# Human proteins in stool from a healthy adult woman

Fresh stool was collected from a healthy woman who served as the control in a study of the gut community in colorectal cancer, and its proteins were identified by label-free LC-MS/MS. Proteins in this list come from the host and are shed or secreted into the gut lumen; microbial proteins in the same sample are not part of this page.

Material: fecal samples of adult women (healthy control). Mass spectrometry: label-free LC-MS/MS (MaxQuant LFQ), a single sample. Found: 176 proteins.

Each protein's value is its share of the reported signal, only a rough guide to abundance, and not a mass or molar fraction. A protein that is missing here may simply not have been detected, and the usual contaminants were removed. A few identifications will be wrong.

1. Chymotrypsin-like elastase family member 3A (CELA3A) [P09093] [32%]
2. Chymotrypsin-C (CTRC) [Q99895] [10%]
3. P04745 [7.5%]
4. Alpha-1-antitrypsin (SERPINA1) [P01009] [7.1%]
5. Intestinal-type alkaline phosphatase (ALPI) [P09923] [4.4%]
6. IgGFc-binding protein (FCGBP) [Q9Y6R7] [2.5%]
7. Pancreatic alpha-amylase (AMY2A) [P04746] [2.4%]
8. Maltase-glucoamylase (MGAM) [O43451] [2.2%]
9. Carboxypeptidase A1 (CPA1) [P15085] [1.8%]
10. Sucrase-isomaltase, intestinal (SI) [P14410] [1.6%]
11. Cadherin-related family member 2 (CDHR2) [Q9BYE9] [1.5%]
12. Carboxypeptidase B (CPB1) [P15086] [1.2%]
13. Scavenger receptor cysteine-rich domain-containing protein DMBT1 (DMBT1) [Q9UGM3] [1.2%]
14. Serpin B6 (SERPINB6) [P35237] [1%]
15. Alpha-1-antichymotrypsin (SERPINA3) [P01011] [0.84%]
16. Calcium-activated chloride channel regulator 1 (CLCA1) [A8K7I4] [0.75%]
17. Intelectin-2 (ITLN2) [Q8WWU7] [0.72%]
18. Protein S100-A9 (S100A9) [P06702] [0.66%]
19. Chymotrypsin-like elastase family member 2A (CELA2A) [P08217] [0.61%]
20. Pancreatic secretory granule membrane major glycoprotein GP2 (GP2) [P55259] [0.61%]
21. Trypsin-2 (PRSS2) [P07478] [0.59%]
22. Histone H4 (H4C1) [P62805] [0.59%]
23. Ectonucleotide pyrophosphatase/phosphodiesterase family member 7 (ENPP7) [Q6UWV6] [0.54%]
24. Dipeptidyl peptidase 4 (DPP4) [P27487] [0.52%]
25. Chymotrypsin-like elastase family member 3B (CELA3B) [P08861] [0.52%]
26. CUB and zona pellucida-like domain-containing protein 1 (CUZD1) [Q86UP6] [0.52%]
27. Mucin-2 (MUC2) [Q02817] [0.51%]
28. Immunoglobulin alpha-2 heavy chain (P0DOX2) [0.51%]
29. Elongation factor Tu, mitochondrial (TUFM) [P49411] [0.5%]
30. Leukocyte elastase inhibitor (SERPINB1) [P30740] [0.47%]
31. Dipeptidase 1 (DPEP1) [P16444] [0.43%]
32. Zymogen granule membrane protein 16 (ZG16) [O60844] [0.43%]
33. Methanethiol oxidase (SELENBP1) [Q13228] [0.41%]
34. Cell adhesion molecule CEACAM5 (CEACAM5) [P06731] [0.41%]
35. Protein S100-A8 (S100A8) [P05109] [0.37%]
36. Intelectin-1 (ITLN1) [Q8WWA0] [0.35%]
37. Neutrophil gelatinase-associated lipocalin (LCN2) [P80188] [0.34%]
38. Immunoglobulin kappa light chain (P0DOX7) [0.32%]
39. Neutral ceramidase (ASAH2) [Q9NR71] [0.31%]
40. Tropomyosin alpha-3 chain (TPM3) [P06753] [0.28%]
41. Neprilysin (MME) [P08473] [0.26%]
42. Transthyretin (TTR) [P02766] [0.26%]
43. Galectin-3-binding protein (LGALS3BP) [Q08380] [0.23%]
44. Lysozyme C (LYZ) [P61626] [0.22%]
45. Serine protease 1 (PRSS1) [P07477] [0.2%]
46. Immunoglobulin heavy constant alpha 1 (IGHA1) [P01876] [0.2%]
47. Enteropeptidase (TMPRSS15) [P98073] [0.2%]
48. Alpha-amylase 2B (AMY2B) [P19961] [0.19%]
49. Xaa-Pro aminopeptidase 2 (XPNPEP2) [O43895] [0.17%]
50. Polymeric immunoglobulin receptor (PIGR) [P01833] [0.17%]
51. Cadherin-related family member 5 (CDHR5) [Q9HBB8] [0.16%]
52. Antithrombin-III (SERPINC1) [P01008] [0.14%]
53. Chymotrypsinogen B2 (CTRB2) [Q6GPI1] [0.14%]
54. Aminopeptidase NAALADL1 (NAALADL1) [Q9UQQ1] [0.14%]
55. Cell adhesion molecule CEACAM6 (CEACAM6) [P40199] [0.13%]
56. Salivary acidic proline-rich phosphoprotein 1/2 (PRH1) [P02810] [0.12%]
57. Ubiquitin-ribosomal protein eL40 fusion protein (UBA52) [P62987] [0.12%]
58. ATP synthase F(1) complex subunit alpha, mitochondrial (ATP5F1A) [P25705] [0.11%]
59. Titin (TTN) [Q8WZ42] [0.11%]
60. ADP/ATP translocase 3 (SLC25A6) [P12236] [0.11%]
61. Endoplasmic reticulum resident protein 29 (ERP29) [P30040] [0.11%]
62. Myosin-4 (MYH4) [Q9Y623] [0.1%]
63. Meprin A subunit beta (MEP1B) [Q16820] [0.099%]
64. Nucleophosmin (NPM1) [P06748] [0.099%]
65. Meprin A subunit alpha (MEP1A) [Q16819] [0.096%]
66. Eosinophil peroxidase (EPX) [P11678] [0.093%]
67. Sarcoplasmic/endoplasmic reticulum calcium ATPase 1 (ATP2A1) [O14983] [0.091%]
68. Carboxypeptidase A2 (CPA2) [P48052] [0.088%]
69. Zinc-alpha-2-glycoprotein (AZGP1) [P25311] [0.086%]
70. Pancreatic triacylglycerol lipase (PNLIP) [P16233] [0.082%]
71. ATP synthase F(1) complex subunit beta, mitochondrial (ATP5F1B) [P06576] [0.081%]
72. Creatine kinase U-type, mitochondrial (CKMT1A) [P12532] [0.078%]
73. Neutrophil defensin 3 (DEFA3) [P59666] [0.077%]
74. Myosin-13 (MYH13) [Q9UKX3] [0.076%]
75. Galectin-4 (LGALS4) [P56470] [0.073%]
76. Glyceraldehyde-3-phosphate dehydrogenase (GAPDH) [P04406] [0.073%]
77. Myeloperoxidase (MPO) [P05164] [0.069%]
78. Glycogen phosphorylase, muscle form (PYGM) [P11217] [0.066%]
79. Cadherin-1 (CDH1) [P12830] [0.063%]
80. Chloride anion exchanger (SLC26A3) [P40879] [0.059%]
81. Immunoglobulin J chain (JCHAIN) [P01591] [0.057%]
82. Apolipoprotein D (APOD) [P05090] [0.057%]
83. Myeloblastin (PRTN3) [P24158] [0.056%]
84. L-lactate dehydrogenase B chain (LDHB) [P07195] [0.054%]
85. Myosin light chain 1/3, skeletal muscle isoform (MYL1) [P05976] [0.052%]
86. Rho GTPase-activating protein 18 (ARHGAP18) [Q8N392] [0.051%]
87. Myosin-2 (MYH2) [Q9UKX2] [0.05%]
88. Cathepsin S (CTSS) [P25774] [0.045%]
89. Immunoglobulin kappa variable 3-20 (IGKV3-20) [P01619] [0.044%]
90. Putative elongation factor 1-alpha-like 3 (EEF1A1P5) [Q5VTE0] [0.043%]
91. Prelamin-A/C (LMNA) [P02545] [0.042%]
92. Lysosome-associated membrane glycoprotein 2 (LAMP2) [P13473] [0.04%]
93. Immunoglobulin kappa constant (IGKC) [P01834] [0.038%]
94. N(4)-(beta-N-acetylglucosaminyl)-L-asparaginase (AGA) [P20933] [0.035%]
95. Ferritin heavy chain (FTH1) [P02794] [0.034%]
96. Adenosine deaminase (ADA) [P00813] [0.032%]
97. Myosin-3 (MYH3) [P11055] [0.032%]
98. Mucin-5AC (MUC5AC) [P98088] [0.032%]
99. Alpha-enolase (ENO1) [P06733] [0.031%]
100. Albumin (ALB) [P02768] [0.028%]
101. Annexin A4 (ANXA4) [P09525] [0.027%]
102. Tropomyosin beta chain (TPM2) [P07951] [0.027%]
103. Mucin-13 (MUC13) [Q9H3R2] [0.027%]
104. Cell adhesion molecule CEACAM1 (CEACAM1) [P13688] [0.026%]
105. Sialate O-acetylesterase (SIAE) [Q9HAT2] [0.025%]
106. Glutamate carboxypeptidase 2 (FOLH1) [Q04609] [0.024%]
107. Phospholipase A2 (PLA2G1B) [P04054] [0.024%]
108. Phospholipase B1, membrane-associated (PLB1) [Q6P1J6] [0.024%]
109. Submaxillary gland androgen-regulated protein 3B (SMR3B) [P02814] [0.023%]
110. Eosinophil cationic protein (RNASE3) [P12724] [0.023%]
111. Tropomyosin alpha-1 chain (TPM1) [P09493] [0.022%]
112. Azurocidin (AZU1) [P20160] [0.022%]
113. Immunoglobulin kappa variable 2D-28 (IGKV2D-28) [P01615] [0.021%]
114. Creatine kinase M-type (CKM) [P06732] [0.021%]
115. Annexin A2 (ANXA2) [P07355] [0.021%]
116. Acid sphingomyelinase-like phosphodiesterase 3b (SMPDL3B) [Q92485] [0.021%]
117. Neutrophil elastase (ELANE) [P08246] [0.02%]
118. Carboxypeptidase O (CPO) [Q8IVL8] [0.02%]
119. Kallikrein-1 (KLK1) [P06870] [0.02%]
120. Carbonic anhydrase 4 (CA4) [P22748] [0.019%]
121. ADP-ribosyl cyclase/cyclic ADP-ribose hydrolase 2 (BST1) [Q10588] [0.019%]
122. Non-selective voltage-gated ion channel VDAC1 (VDAC1) [P21796] [0.018%]
123. Lithostathine-1-alpha (REG1A) [P05451] [0.018%]
124. Immunoglobulin lambda-like polypeptide 5 (IGLL5) [B9A064] [0.018%]
125. Serpin I2 (SERPINI2) [O75830] [0.017%]
126. Fibronectin (FN1) [P02751] [0.017%]
127. Beta-glucuronidase (GUSB) [P08236] [0.016%]
128. Amino acid transporter heavy chain SLC3A1 (SLC3A1) [Q07837] [0.015%]
129. Carboxypeptidase Q (CPQ) [Q9Y646] [0.015%]
130. Troponin C, slow skeletal and cardiac muscles (TNNC1) [P63316] [0.014%]
131. Aminopeptidase N (ANPEP) [P15144] [0.014%]
132. Immunoglobulin gamma-1 heavy chain (P0DOX5) [0.014%]
133. Immunoglobulin heavy variable 3-7 (IGHV3-7) [P01780] [0.012%]
134. Ferritin light chain (FTL) [P02792] [0.012%]
135. Annexin A11 (ANXA11) [P50995] [0.011%]
136. 14-3-3 protein zeta/delta (YWHAZ) [P63104] [0.01%]
137. Alpha-actinin-2 (ACTN2) [P35609] [0.0099%]
138. Olfactomedin-4 (OLFM4) [Q6UX06] [0.0098%]
139. Immunoglobulin kappa variable 3-15 (IGKV3-15) [P01624] [0.0097%]
140. Mucin-6 (MUC6) [Q6W4X9] [0.0097%]
141. Myosin regulatory light chain 2, ventricular/cardiac muscle isoform (MYL2) [P10916] [0.0097%]
142. Beta-enolase (ENO3) [P13929] [0.0097%]
143. Mucin-4 (MUC4) [Q99102] [0.0094%]
144. Phosphoglycerate mutase 1 (PGAM1) [P18669] [0.0089%]
145. Lysophospholipase D GDPD3 (GDPD3) [Q7L5L3] [0.0087%]
146. Cadherin-17 (CDH17) [Q12864] [0.0086%]
147. Vimentin (VIM) [P08670] [0.0085%]
148. Dihydrolipoyl dehydrogenase, mitochondrial (DLD) [P09622] [0.0085%]
149. Ectonucleotide pyrophosphatase/phosphodiesterase family member 3 (ENPP3) [O14638] [0.0083%]
150. Deoxyribonuclease-1 (DNASE1) [P24855] [0.0082%]
151. Angiotensin-converting enzyme 2 (ACE2) [Q9BYF1] [0.0079%]
152. Immunoglobulin lambda variable 3-19 (IGLV3-19) [P01714] [0.0079%]
153. Calmodulin-3 (CALM3) [P0DP25] [0.0073%]
154. Latexin (LXN) [Q9BS40] [0.0073%]
155. Alpha-2-macroglobulin (A2M) [P01023] [0.0072%]
156. Cytochrome b-c1 complex subunit Rieske, mitochondrial (UQCRFS1) [P47985] [0.0071%]
157. Nicastrin (NCSTN) [Q92542] [0.007%]
158. Xaa-Pro dipeptidase (PEPD) [P12955] [0.0068%]
159. Non-selective voltage-gated ion channel VDAC2 (VDAC2) [P45880] [0.0064%]
160. Plasma protease C1 inhibitor (SERPING1) [P05155] [0.006%]
161. Calcium-activated chloride channel regulator 4 (CLCA4) [Q14CN2] [0.0059%]
162. Four and a half LIM domains protein 1 (FHL1) [Q13642] [0.0057%]
163. Gamma-glutamyl hydrolase (GGH) [Q92820] [0.0048%]
164. Lysosomal alpha-mannosidase (MAN2B1) [O00754] [0.0041%]
165. Integrin beta-1 (ITGB1) [P05556] [0.004%]
166. Alpha-actinin-4 (ACTN4) [O43707] [0.0039%]
167. Cathepsin D (CTSD) [P07339] [0.0037%]
168. Trehalase (TREH) [O43280] [0.0036%]
169. Annexin A5 (ANXA5) [P08758] [0.0036%]
170. Lactotransferrin (LTF) [P02788] [0.0034%]
171. Protein S100-P (S100P) [P25815] [0.0032%]
172. Phospholipase A2, membrane associated (PLA2G2A) [P14555] [0.0032%]
173. Arylsulfatase A (ARSA) [P15289] [0.003%]
174. Cathepsin G (CTSG) [P08311] [0.0029%]
175. Trefoil factor 3 (TFF3) [Q07654] [0.0022%]
176. Sulfhydryl oxidase 1 (QSOX1) [O00391] [0.0014%]

Pancreatic digestive enzymes lead the list, including chymotrypsin-like elastase 3A, chymotrypsin C, carboxypeptidases A1 and B, and pancreatic amylase. Interspersed with them are brush-border enzymes of the small intestine (intestinal alkaline phosphatase, maltase-glucoamylase, sucrase-isomaltase), along with goblet-cell mucus components such as IgGFc-binding protein, CLCA1, mucin-2 and ZG16. Alpha-1-antitrypsin ranks high, and the neutrophil proteins S100A8, S100A9 and lipocalin-2 are present. Values are each protein's share of the total measured intensity, not absolute amounts. This is a single stool sample from one person, so it shows no person-to-person variation.